## LSM2 (U6 snRNA-associated Sm-like protein LSm2), Bos taurus

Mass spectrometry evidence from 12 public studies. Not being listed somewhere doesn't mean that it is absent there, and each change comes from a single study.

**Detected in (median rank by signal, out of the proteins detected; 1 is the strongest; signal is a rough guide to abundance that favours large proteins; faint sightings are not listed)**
- submandibular gland  #600 of 3100 (1 study)
- 4-6 cell embryo  #700 of 1600 (1 study)
- vitreous humor  #600 of 1200 (1 study)
- testis  #1400 of 4400 (1 study)
- myoblasts  #1400 of 4800 (1 study)
- 8-12 cell embryo  #940 of 1600 (1 study)
- blastocyst  #1100 of 2200 (2 studies, 1100 to 1200)
- embryo  #1000 of 1700 (1 study)
- anterior pituitary  #1500 of 3800 (1 study)
- granulosa cells  #2100 of 4100 (1 study)
- kidney  #3000 of 5200 (1 study)
- arcuate nucleus  #2900 of 4300 (1 study)

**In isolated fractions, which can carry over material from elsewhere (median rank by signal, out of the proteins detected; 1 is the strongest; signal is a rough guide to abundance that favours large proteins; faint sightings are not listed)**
- endometrium, decellularized extracellular matrix  #170 of 1900 (1 study)
- oviduct, decellularized extracellular matrix  #250 of 2500 (1 study)
- ovarian cortex, decellularized extracellular matrix  #280 of 1900 (1 study)
- ovarian medulla, decellularized extracellular matrix  #330 of 2200 (1 study)

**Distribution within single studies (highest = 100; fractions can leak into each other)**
- endometrium decellularized extracellular matrix 100, oviduct decellularized extracellular matrix 57, ovarian medulla decellularized extracellular matrix 49, ovarian cortex decellularized extracellular matrix 49